Human plasma lipids 4 hours after a control fat meal compared with fasting

As part of a nutritional crossover study, healthy adults ate a meal containing a control fat made from corn, safflower, sunflower and olive oils. Plasma lipids measured 4 h after the meal were compared with those in the same people's fasting plasma, using reversed-phase LC-MS in positive ion mode.

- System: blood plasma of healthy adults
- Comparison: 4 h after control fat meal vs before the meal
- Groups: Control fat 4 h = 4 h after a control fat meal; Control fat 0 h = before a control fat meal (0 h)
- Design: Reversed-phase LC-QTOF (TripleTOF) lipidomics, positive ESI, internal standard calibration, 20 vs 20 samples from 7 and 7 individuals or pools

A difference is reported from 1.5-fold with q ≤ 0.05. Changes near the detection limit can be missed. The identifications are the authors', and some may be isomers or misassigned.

Of 268 compounds compared, 31 were higher and none lower in “Control fat 4 h” than in “Control fat 0 h”.

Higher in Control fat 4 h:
- TG 42:2 — 160x, 20/20 agree
- TG 42:1 — 45x, 20/20 agree
- TG 48:5 — 40x, 20/20 agree
- TG 44:2 — 28x, 20/20 agree
- TG 48:4 — 24x, 20/20 agree
- TG 40:1 — 23x, 20/20 agree
- TG 46:4 — 22x, 20/20 agree
- TG 42:3 — 18x, 20/20 agree
- TG 46:3 — 12x, 20/20 agree
- TG 46:2 — 12x, 20/20 agree
- TG 44:1 — 11x, 20/20 agree
- TG 50:6 — 9.6x, 20/20 agree
- TG 48:3 — 9.2x, 20/20 agree
- TG 58:3 — 8.4x, 20/20 agree
- TG 46:1 — 7.5x, 20/20 agree
- TG 60:3 — 7.1x, 19/20 agree
- TG 60:4 — 6.7x, 19/20 agree
- TG 58:2 — 6.2x, 20/20 agree
- TG 59:2 — 5.6x, 19/20 agree
- TG 56:1 — 5.1x, 20/20 agree
- TG 60:2 — 5x, 19/20 agree
- TG 59:3 — 5x, 18/20 agree
- TG 58:1 — 4.4x, 19/20 agree
- TG 40:0 — 4.4x, 20/20 agree
- TG 44:0 — 4.4x, 20/20 agree
- TG 56:2 — 4.4x, 19/20 agree
- TG 42:0 — 4.1x, 20/20 agree
- TG 54:5 — 3.1x, 19/20 agree
- TG 54:4 — 2.7x, 19/20 agree
- PE 36:1 — 2.1x, 19/20 agree
- LPE 18:2 — 1.7x, 19/20 agree

Triacylglycerols dominate the increases. The largest folds are in short-chain species such as TG 42:2, TG 42:1 and TG 48:5, with smaller rises in major dietary species such as TG 54:5 and TG 54:4. The 20 samples per group are repeat test days from 7 individuals, not 20 separate people.